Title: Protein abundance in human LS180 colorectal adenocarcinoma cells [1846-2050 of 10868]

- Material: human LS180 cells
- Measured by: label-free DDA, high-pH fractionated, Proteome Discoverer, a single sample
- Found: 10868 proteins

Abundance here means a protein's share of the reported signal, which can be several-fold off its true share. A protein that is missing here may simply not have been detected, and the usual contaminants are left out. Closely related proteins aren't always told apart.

ARFGEF1 (Brefeldin A-inhibited guanine nucleotide-exchange protein 1): 95 ppm; CYC1 (Cytochrome c1, heme protein, mitochondrial): 94 ppm; IST1 (IST1 homolog): 94 ppm; ANKRD17 (Ankyrin repeat domain-containing protein 17): 94 ppm; TCF20 (Transcription factor 20): 94 ppm; ARMT1 (Damage-control phosphatase ARMT1): 94 ppm; NT5C2 (Cytosolic purine 5'-nucleotidase): 94 ppm; RAD50 (DNA repair protein RAD50): 94 ppm; PLCD3 (1-phosphatidylinositol 4,5-bisphosphate phosphodiesterase delta-3): 94 ppm; MRPS18B (Small ribosomal subunit protein mS40): 94 ppm; BYSL (Bystin): 94 ppm; BAG3 (BAG family molecular chaperone regulator 3): 94 ppm; COG1 (Conserved oligomeric Golgi complex subunit 1): 94 ppm; ARHGAP35 (Rho GTPase-activating protein 35): 94 ppm; GPS1 (COP9 signalosome complex subunit 1): 94 ppm; GMPPA (Mannose-1-phosphate guanylyltransferase regulatory subunit alpha): 94 ppm.
ELP3 (Elongator complex protein 3): 93 ppm; VPS4A (Vacuolar protein sorting-associated protein 4A): 93 ppm; EPS15L1 (Epidermal growth factor receptor substrate 15-like 1): 93 ppm; DYNC1LI2 (Cytoplasmic dynein 1 light intermediate chain 2): 93 ppm; PTPN12 (Tyrosine-protein phosphatase non-receptor type 12): 93 ppm; SCARB2 (Lysosome membrane protein 2): 93 ppm; ACOT9 (Acyl-coenzyme A thioesterase 9, mitochondrial): 93 ppm; PMM2 (Phosphomannomutase 2): 93 ppm; MRPL24 (Large ribosomal subunit protein uL24m): 93 ppm; PPFIBP1 (Liprin-beta-1): 93 ppm; PPL (Periplakin): 92 ppm; PYCR3 (Pyrroline-5-carboxylate reductase 3): 92 ppm; EEF1E1 (Eukaryotic translation elongation factor 1 epsilon-1): 92 ppm; NOL11 (Nucleolar protein 11): 92 ppm; AFG2A (ATPase family gene 2 protein homolog A): 92 ppm; BCCIP (BRCA2 and CDKN1A-interacting protein): 92 ppm.
EHHADH (Peroxisomal bifunctional enzyme): 92 ppm; KLC1 (Kinesin light chain 1): 92 ppm; ATP6V0A1 (V-type proton ATPase 116 kDa subunit a 1): 92 ppm; NIF3L1 (NIF3-like protein 1): 92 ppm; SAP18 (Histone deacetylase complex subunit SAP18): 92 ppm; EXOC5 (Exocyst complex component 5): 92 ppm; COX6B1 (Cytochrome c oxidase subunit 6B1): 92 ppm; GALK1 (Galactokinase): 92 ppm; UBQLN1 (Ubiquilin-1): 92 ppm; NCEH1 (Neutral cholesterol ester hydrolase 1): 92 ppm; UROD (Uroporphyrinogen decarboxylase): 92 ppm; PIGT (GPI-anchor transamidase component PIGT): 91 ppm; MCAT (Malonyl-CoA-acyl carrier protein transacylase, mitochondrial): 91 ppm; SNRPB2 (U2 small nuclear ribonucleoprotein B''): 91 ppm; OCIAD1 (OCIA domain-containing protein 1): 91 ppm; PATL1 (Protein PAT1 homolog 1): 91 ppm.
CLPP (ATP-dependent Clp protease proteolytic subunit, mitochondrial): 91 ppm; XRCC1 (DNA repair protein XRCC1): 91 ppm; STRN (Striatin): 91 ppm; LAMTOR1 (Ragulator complex protein LAMTOR1): 91 ppm; PSMD10 (26S proteasome non-ATPase regulatory subunit 10): 91 ppm; MTA1 (Metastasis-associated protein MTA1): 91 ppm; NIPBL (Nipped-B-like protein): 91 ppm; SNX6 (Sorting nexin-6): 91 ppm; UTP4 (U3 small nucleolar RNA-associated protein 4 homolog): 91 ppm; NUP85 (Nuclear pore complex protein Nup85): 91 ppm; ZRANB2 (Zinc finger Ran-binding domain-containing protein 2): 91 ppm; STAU2 (Double-stranded RNA-binding protein Staufen homolog 2): 90 ppm; SH3GL1 (Endophilin-A2): 90 ppm; ANKRD28 (Serine/threonine-protein phosphatase 6 regulatory ankyrin repeat subunit A): 90 ppm; OSBPL8 (Oxysterol-binding protein-related protein 8): 90 ppm; MTPN (Myotrophin): 90 ppm.
OAS3 (2'-5'-oligoadenylate synthase 3): 90 ppm; KIF21A (Kinesin-like protein KIF21A): 90 ppm; POLR1G (DNA-directed RNA polymerase I subunit RPA34): 90 ppm; RPF2 (Ribosome production factor 2 homolog): 90 ppm; PSME4 (Proteasome activator complex subunit 4): 90 ppm; SCO1 (Protein SCO1 homolog, mitochondrial): 90 ppm; ADGRE5 (Adhesion G protein-coupled receptor E5): 90 ppm; PFDN5 (Prefoldin subunit 5): 90 ppm; PHF6 (PHD finger protein 6): 90 ppm; SEC61B (Protein transport protein Sec61 subunit beta): 90 ppm; DRAP1 (Dr1-associated corepressor): 90 ppm; DCP1A (mRNA-decapping enzyme 1A): 90 ppm; RABGAP1 (Rab GTPase-activating protein 1): 90 ppm; MAPK13 (Mitogen-activated protein kinase 13): 90 ppm; NADK2 (NAD kinase 2, mitochondrial): 90 ppm; NOC4L (Nucleolar complex protein 4 homolog): 90 ppm.
STX7 (Syntaxin-7): 90 ppm; CRKL (Crk-like protein): 90 ppm; SNAP23 (Synaptosomal-associated protein 23): 90 ppm; SPCS2 (Signal peptidase complex subunit 2): 89 ppm; UTP25 (U3 small nucleolar RNA-associated protein 25 homolog): 89 ppm; RAB5C (Ras-related protein Rab-5C): 89 ppm; PPP3CA (Protein phosphatase 3 catalytic subunit alpha): 89 ppm; RPLP1 (Large ribosomal subunit protein P1): 89 ppm; LARP4B (La-related protein 4B): 89 ppm; CDK5 (Cyclin-dependent kinase 5): 89 ppm; HTATIP2 (Protein HTATIP2): 89 ppm; EXOSC3 (Exosome complex component RRP40): 89 ppm; OGT (UDP-N-acetylglucosamine--peptide N-acetylglucosaminyltransferase 110 kDa subunit): 89 ppm; WAC (WW domain-containing adapter protein with coiled-coil): 89 ppm; DENR (Density-regulated protein): 89 ppm; NDUFC2 (NADH dehydrogenase [ubiquinone] 1 subunit C2): 89 ppm.
ABCF3 (ATP-binding cassette sub-family F member 3): 89 ppm; POLA1 (DNA polymerase alpha catalytic subunit): 89 ppm; GNPAT (Dihydroxyacetone phosphate acyltransferase): 89 ppm; SYNGR2 (Synaptogyrin-2): 88 ppm; PIN1 (Peptidyl-prolyl cis-trans isomerase NIMA-interacting 1): 88 ppm; THOC3 (THO complex subunit 3): 88 ppm; CPSF3 (Cleavage and polyadenylation specificity factor subunit 3): 88 ppm; BUB1 (Mitotic checkpoint serine/threonine-protein kinase BUB1): 88 ppm; NAGK (N-acetyl-D-glucosamine kinase): 88 ppm; ASAH1 (Acid ceramidase): 88 ppm; HACD3 (Very-long-chain (3R)-3-hydroxyacyl-CoA dehydratase 3): 88 ppm; CALD1 (Caldesmon): 88 ppm; ITGAV (Integrin alpha-V): 88 ppm; ADRM1 (Proteasomal ubiquitin receptor ADRM1): 88 ppm; METTL3 (N(6)-adenosine-methyltransferase catalytic subunit METTL3): 88 ppm; RNPS1 (RNA-binding protein with serine-rich domain 1): 88 ppm.
UBAP2 (Ubiquitin-associated protein 2): 88 ppm; ANAPC7 (Anaphase-promoting complex subunit 7): 88 ppm; SRBD1 (S1 RNA-binding domain-containing protein 1): 88 ppm; DNAJC9 (DnaJ homolog subfamily C member 9): 87 ppm; CTBP2 (C-terminal-binding protein 2): 87 ppm; UGT1A6 (UDP-glucuronosyltransferase 1A6): 87 ppm; SCYL2 (SCY1-like protein 2): 87 ppm; SPTBN2 (Spectrin beta chain, non-erythrocytic 2): 87 ppm; ILKAP (Integrin-linked kinase-associated serine/threonine phosphatase 2C): 87 ppm; ARFGAP2 (ADP-ribosylation factor GTPase-activating protein 2): 87 ppm; ACSL4 (Long-chain-fatty-acid--CoA ligase 4): 87 ppm; OPLAH (5-oxoprolinase): 87 ppm; SPTLC2 (Serine palmitoyltransferase 2): 87 ppm; PITHD1 (PITH domain-containing protein 1): 87 ppm; EXOSC2 (Exosome complex component RRP4): 87 ppm; RBM27 (RNA-binding protein 27): 87 ppm.
MBOAT7 (Membrane-bound acylglycerophosphatidylinositol O-acyltransferase MBOAT7): 86 ppm; KIAA1217 (Sickle tail protein homolog): 86 ppm; CLPB (Mitochondrial disaggregase): 86 ppm; VBP1 (Prefoldin subunit 3): 86 ppm; PELP1 (Proline-, glutamic acid- and leucine-rich protein 1): 86 ppm; PPP1R10 (Serine/threonine-protein phosphatase 1 regulatory subunit 10): 86 ppm; ACADSB (Short/branched chain specific acyl-CoA dehydrogenase, mitochondrial): 86 ppm; NEDD4L (E3 ubiquitin-protein ligase NEDD4-like): 86 ppm; HELLS (Lymphoid-specific helicase): 86 ppm; EPS15 (Epidermal growth factor receptor substrate 15): 86 ppm; CDKN2AIP (CDKN2A-interacting protein): 86 ppm; NDUFB9 (NADH dehydrogenase [ubiquinone] 1 beta subcomplex subunit 9): 86 ppm; PRPF31 (U4/U6 small nuclear ribonucleoprotein Prp31): 86 ppm; CASP3 (Caspase-3): 86 ppm; FAF2 (FAS-associated factor 2): 86 ppm; RBM34 (RNA-binding protein 34): 86 ppm.
COPS5 (COP9 signalosome complex subunit 5): 86 ppm; LNPEP (Leucyl-cystinyl aminopeptidase): 85 ppm; ATXN10 (Ataxin-10): 85 ppm; VCPIP1 (Deubiquitinating protein VCPIP1): 85 ppm; PPME1 (Protein phosphatase methylesterase 1): 85 ppm; GDI1 (Rab GDP dissociation inhibitor alpha): 85 ppm; C11orf68 (UPF0696 protein C11orf68): 85 ppm; UPF2 (Regulator of nonsense transcripts 2): 85 ppm; EMG1 (Ribosomal RNA small subunit methyltransferase NEP1): 85 ppm; RAD23A (UV excision repair protein RAD23 homolog A): 85 ppm; VAPB (Vesicle-associated membrane protein-associated protein B/C): 85 ppm; NBEAL2 (Neurobeachin-like protein 2): 85 ppm; COX7A2 (Cytochrome c oxidase subunit 7A2, mitochondrial): 85 ppm; GCAT (2-amino-3-ketobutyrate coenzyme A ligase, mitochondrial): 85 ppm; FUCA2 (Plasma alpha-L-fucosidase): 85 ppm; MRPS34 (Small ribosomal subunit protein mS34): 84 ppm.
FASTKD2 (FAST kinase domain-containing protein 2, mitochondrial): 84 ppm; RRM2 (Ribonucleoside-diphosphate reductase subunit M2): 84 ppm; SDF4 (45 kDa calcium-binding protein): 84 ppm; PAK1IP1 (p21-activated protein kinase-interacting protein 1): 84 ppm; HSPBP1 (Hsp70-binding protein 1): 84 ppm; FAF1 (FAS-associated factor 1): 84 ppm; TRAPPC8 (Trafficking protein particle complex subunit 8): 84 ppm; PRKAA1 (5'-AMP-activated protein kinase catalytic subunit alpha-1): 84 ppm; MAD1L1 (Mitotic spindle assembly checkpoint protein MAD1): 84 ppm; NOL10 (Nucleolar protein 10): 84 ppm; DST (Dystonin): 84 ppm; TOR1AIP1 (Torsin-1A-interacting protein 1): 84 ppm; UBQLN4 (Ubiquilin-4): 84 ppm; RELA (Transcription factor p65): 84 ppm; NCAPH (Condensin complex subunit 2): 84 ppm; PTK2 (Focal adhesion kinase 1): 84 ppm.
DCAF13 (DDB1- and CUL4-associated factor 13): 84 ppm; ABLIM1 (Actin-binding LIM protein 1): 84 ppm; CWF19L1 (CWF19-like protein 1): 84 ppm; EXOC7 (Exocyst complex component 7): 83 ppm; MYO9B (Unconventional myosin-IXb): 83 ppm; RHOG (Rho-related GTP-binding protein RhoG): 83 ppm; PUM1 (Pumilio homolog 1): 83 ppm; GRIPAP1 (GRIP1-associated protein 1): 83 ppm; SPEN (Msx2-interacting protein): 83 ppm; PGM1 (Phosphoglucomutase-1): 83 ppm; RSU1 (Ras suppressor protein 1): 83 ppm; MRPL45 (Large ribosomal subunit protein mL45): 83 ppm; ERLIN1 (Erlin-1): 83 ppm; NAA50 (N-alpha-acetyltransferase 50): 83 ppm; RBM15 (RNA-binding protein 15): 83 ppm; SUMF2 (Inactive C-alpha-formylglycine-generating enzyme 2): 83 ppm.
ANKFY1 (Rabankyrin-5): 83 ppm; CUL2 (Cullin-2): 83 ppm; DPP9 (Dipeptidyl peptidase 9): 83 ppm; AGK (Acylglycerol kinase, mitochondrial): 83 ppm; INTS3 (Integrator complex subunit 3): 83 ppm; TRMT6 (tRNA (adenine(58)-N(1))-methyltransferase non-catalytic subunit TRM6): 83 ppm; SORL1 (Sortilin-related receptor): 83 ppm; LAMP1 (Lysosome-associated membrane glycoprotein 1): 83 ppm; MSI2 (RNA-binding protein Musashi homolog 2): 83 ppm; PAPOLA (Poly(A) polymerase alpha): 83 ppm; LLGL1 (Lethal(2) giant larvae protein homolog 1): 83 ppm; COPS7B (COP9 signalosome complex subunit 7b): 83 ppm; ENAH (Protein enabled homolog): 83 ppm.